Title: Equus caballus MRPL45, mitochondrial ribosomal protein L45 [ENSECAP00000000528]

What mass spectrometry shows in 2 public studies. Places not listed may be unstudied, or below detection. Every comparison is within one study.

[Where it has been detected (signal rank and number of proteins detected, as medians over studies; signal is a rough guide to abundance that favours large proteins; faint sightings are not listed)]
- left ventricle; rank 2000 of 3600 (2 studies, 1500 to 2500)
- left atrium; rank 2200 of 3800 (2 studies, 1800 to 2600)
- right ventricle; rank 2700 of 4600 (1 study)
- right atrium; rank 2600 of 3900 (2 studies, 1900 to 3300)